# Rattus norvegicus Ptpn4 – Tyrosine-protein phosphatase non-receptor type [G3V6B9]

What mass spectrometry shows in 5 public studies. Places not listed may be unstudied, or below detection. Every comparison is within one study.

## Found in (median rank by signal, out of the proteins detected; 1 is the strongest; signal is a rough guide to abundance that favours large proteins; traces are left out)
  frontal cortex; no. 2600 of 6700 (1 study)
  spinal cord; no. 2900 of 6900 (2 studies, 2900 to 3000)
  INS-1E cells; no. 5100 of 10000 (1 study)

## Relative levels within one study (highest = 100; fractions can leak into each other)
  fractions of INS-1E cells: nucleus 100, membranes 69, whole 42, cytoplasm 16

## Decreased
  rat INS-1E insulinoma cells | thapsigargin 200 nM (16 h) vs untreated | 1.5× (n=2)
  rat INS-1E insulinoma cells | thapsigargin 200 nM (24 h) vs untreated | 1.6× (n=2)

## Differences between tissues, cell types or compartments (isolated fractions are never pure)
  Rattus norvegicus INS-1E cells | cytoplasm vs total lysate | 3.6× lower (n=3)
  Rattus norvegicus INS-1E cells | nucleus vs total lysate | 2.3× higher (n=3)